# Amuc_1185 LL-diaminopimelate aminotransferase in Akkermansia muciniphila

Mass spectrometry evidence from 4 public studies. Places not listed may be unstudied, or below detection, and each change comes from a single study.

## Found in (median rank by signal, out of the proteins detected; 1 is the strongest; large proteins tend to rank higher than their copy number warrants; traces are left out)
- cultured cells — rank 440 of 1100 (2 studies, 420 to 470)
- feces (Mus musculus with Bacteroides caecimuris with Akkermansia muciniphila) — rank 2100 of 3900 (1 study)

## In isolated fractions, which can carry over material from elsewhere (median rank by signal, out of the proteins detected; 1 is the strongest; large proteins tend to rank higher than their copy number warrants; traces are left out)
- cultured cells, extracellular vesicles — rank 220 of 1200 (1 study)
- cultured cells, EV-free supernatant — rank 280 of 1000 (1 study)

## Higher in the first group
- feces of gnotobiotic mice colonized with Bacteroides caecimuris | added Akkermansia muciniphila vs Bacteroides caecimuris alone, in control mice | quantified only in wild type, +Akkermansia (n=6)
- feces of gnotobiotic mice colonized with Bacteroides caecimuris | added Akkermansia muciniphila vs Bacteroides caecimuris alone, in Hsp60-deleted mice | quantified only in Hsp60 deletion, +Akkermansia (n=6)